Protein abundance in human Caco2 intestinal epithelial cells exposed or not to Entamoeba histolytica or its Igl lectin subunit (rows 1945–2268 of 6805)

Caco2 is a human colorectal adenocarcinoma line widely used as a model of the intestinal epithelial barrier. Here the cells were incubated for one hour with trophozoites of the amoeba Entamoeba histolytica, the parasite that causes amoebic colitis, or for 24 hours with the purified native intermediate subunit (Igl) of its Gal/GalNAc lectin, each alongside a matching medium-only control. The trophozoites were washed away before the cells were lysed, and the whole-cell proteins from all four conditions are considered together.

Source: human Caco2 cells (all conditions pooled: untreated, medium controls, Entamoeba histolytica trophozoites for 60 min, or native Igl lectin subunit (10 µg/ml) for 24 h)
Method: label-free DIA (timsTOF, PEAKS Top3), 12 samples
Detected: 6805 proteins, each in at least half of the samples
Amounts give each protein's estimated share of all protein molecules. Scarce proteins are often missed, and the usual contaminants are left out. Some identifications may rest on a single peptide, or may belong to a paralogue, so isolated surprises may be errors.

gene,abundance (%)
INTS7,0.013
HDGFL2,0.013
ALDH5A1,0.013
ESF1,0.013
NOA1,0.013
DRG1,0.013
ERP44,0.013
LUC7L2,0.013
MAGED2,0.013
USP8,0.013
SH3BGRL3,0.013
CARS1,0.013
AHSA1,0.013
MRPL9,0.013
HGD,0.013
PHKA2,0.013
TRAPPC8,0.013
PIH1D1,0.013
PRKD2,0.013
COPS5,0.013
BCCIP,0.013
EPPK1,0.013
NBR1,0.013
ATP2A2,0.013
DDX39B,0.013
PTPN1,0.013
FXR2,0.013
RIOK3,0.013
NELFCD,0.013
EIF2B3,0.013
STXBP2,0.013
U2AF2,0.013
GDA,0.013
CUTA,0.013
GIT2,0.013
RASAL2,0.013
POLR2B,0.013
RPS27A,0.013
NDUFS2,0.013
GXYLT1,0.013
PTMS,0.013
SELENOO,0.013
FKBP3,0.013
DSN1,0.013
CCNB1,0.013
DOCK5,0.013
FKBP10,0.013
UROD,0.013
ACACB,0.013
PTPRD,0.013
NLE1,0.013
EIF3F,0.013
ADNP,0.013
PARN,0.013
ATP6V1A,0.013
POLG,0.013
G3BP2,0.013
CYRIB,0.013
VPS13D,0.013
INTS4,0.013
RPIA,0.013
WAC,0.013
IPO4,0.013
TSNAX,0.013
MTIF3,0.013
ATP7A,0.013
SLU7,0.013
PTGES2,0.013
AK3,0.013
EDEM3,0.013
CHD8,0.013
CTNNAL1,0.013
CPVL,0.013
LIG1,0.013
PPFIBP1,0.013
METTL13,0.013
CWC25,0.013
RBX1,0.013
STK4,0.013
RRP36,0.013
FADD,0.013
PDHA2,0.013
YJU2,0.013
PABPC1,0.013
VPS54,0.013
PHF10,0.013
PPP5C,0.013
COMT,0.013
CFL2,0.013
MPHOSPH10,0.013
USP15,0.013
MMS22L,0.013
COQ6,0.013
IRF2BP1,0.013
API5,0.013
MTMR6,0.013
PRSS23,0.013
ARHGEF16,0.013
PSME4,0.013
CRYBG2,0.013
MON1B,0.013
PTK2,0.013
JAK2,0.013
CSNK2A1,0.013
SMN1,0.013
UAP1L1,0.013
NCOA3,0.013
ATP6V1C1,0.013
RUFY3,0.013
WDHD1,0.013
ARAF,0.013
DNAJA1,0.013
FBXO7,0.013
INPP5F,0.013
PYGB,0.013
URI1,0.013
SEC23A,0.013
CAT,0.013
EIF3E,0.013
PIK3R4,0.013
CAPRIN1,0.013
SSRP1,0.013
HOMER2,0.013
AHCTF1,0.013
FCHO2,0.013
PRRC1,0.013
SNX1,0.013
ALDH3A2,0.013
EXOSC9,0.013
MLKL,0.013
LSM2,0.013
STK26,0.013
GINS3,0.013
CSNK2A3,0.013
POLR2H,0.013
CETN2,0.013
ARFGAP3,0.013
RBBP6,0.013
STX12,0.013
UQCRC1,0.013
ATM,0.013
AP1B1,0.013
PABPC4,0.013
ARMC8,0.013
FKBPL,0.013
NUP85,0.013
DHPS,0.013
EPS15L1,0.013
XPO4,0.012
NCBP1,0.012
DNAJB1,0.012
TARDBP,0.012
SEPTIN1,0.012
MED25,0.012
XIAP,0.012
CCDC22,0.012
RAB9A,0.012
CEP170B,0.012
SPTBN2,0.012
LGALS3BP,0.012
DHX38,0.012
AIP,0.012
DIS3,0.012
ZBED6,0.012
ERCC6,0.012
PGBD3,0.012
IQGAP3,0.012
ARMT1,0.012
DIS3L2,0.012
QSOX1,0.012
MSH6,0.012
LRPAP1,0.012
OSBPL11,0.012
SEPTIN11,0.012
RPLP1,0.012
POGLUT3,0.012
ACSS2,0.012
IST1,0.012
KPNA5,0.012
MRI1,0.012
GRN,0.012
PTRHD1,0.012
LYAR,0.012
COPS6,0.012
DDX60,0.012
ITSN1,0.012
BAX,0.012
SEPTIN6,0.012
COPS4,0.012
PDCD6,0.012
MCAT,0.012
DIAPH1,0.012
ANXA4,0.012
PUF60,0.012
EPS15,0.012
RBBP9,0.012
OGDH,0.012
MTHFD2,0.012
TMOD3,0.012
SRP14,0.012
MAT2B,0.012
LCP1,0.012
NUP155,0.012
XPO7,0.012
PDCD4,0.012
NKTR,0.012
THUMPD3,0.012
PRUNE1,0.012
NDUFB10,0.012
THOC7,0.012
DARS2,0.012
ZC3H18,0.012
FARSB,0.012
PPP4R3A,0.012
OTULIN,0.012
RBM45,0.012
SMS,0.012
EXOC8,0.012
GPT2,0.012
KRT7,0.012
COPG1,0.012
WASHC5,0.012
INTS14,0.012
GPATCH8,0.012
RAC1,0.012
INF2,0.012
EIF4EBP1,0.012
PRMT3,0.012
SERPINB6,0.012
ATP13A1,0.012
ABCB8,0.012
CAPG,0.012
EEF1E1,0.012
PCBP2,0.012
COPS2,0.012
CTDP1,0.012
PRKAR1A,0.012
TMF1,0.012
CHD7,0.012
CDKN1B,0.012
LARP1,0.012
FOXC2,0.012
ATP12A,0.012
DOCK9,0.012
BCKDHA,0.012
LGALSL,0.012
ZMYND8,0.012
RPS29,0.012
STRN,0.012
PCCA,0.012
IP6K1,0.012
FKBP2,0.012
TIMM44,0.012
PPIL1,0.012
ABRAXAS2,0.012
LLGL1,0.012
DDX3Y,0.012
ARRB1,0.012
NFU1,0.012
COG4,0.012
AGFG1,0.012
AKAP7,0.012
RAD51AP1,0.012
HSD17B8,0.012
NDUFA6,0.012
C11orf68,0.012
DDX3X,0.012
PARP10,0.012
GLG1,0.012
IK,0.012
LIN7C,0.012
RELA,0.012
XRCC4,0.012
NECAP2,0.012
CTNNB1,0.012
STRBP,0.012
HELLS,0.012
BAG6,0.012
KMT2A,0.012
SRM,0.012
PGM2L1,0.012
PPP4C,0.012
ACTR6,0.012
ATG9A,0.012
WDR11,0.012
PRPF3,0.012
L2HGDH,0.012
TCERG1,0.012
SLC25A12,0.012
IGBP1,0.012
CRIP1,0.012
PSMD5,0.012
ILK,0.012
RUBCN,0.012
POFUT1,0.012
DHX37,0.012
AKT1S1,0.012
EFHD2,0.012
RALGPS2,0.012
ERVK-24,0.012
ERVK-8,0.012
ERVK-9,0.012
FNBP1L,0.012
NAPA,0.012
DOP1A,0.012
APLP2,0.012
KIF4B,0.012
ITPKA,0.012
TNPO3,0.012
SMURF2,0.012
AHNAK2,0.012
RBM25,0.012
MRPL24,0.012
RPF2,0.012
A0A0B4J2D5,0.012
GATD3,0.012
CIAO1,0.012
CBFB,0.012
ACTR1A,0.012
CFDP1,0.012
SNU13,0.012
TNS3,0.012
MRPL22,0.012
SCAF11,0.012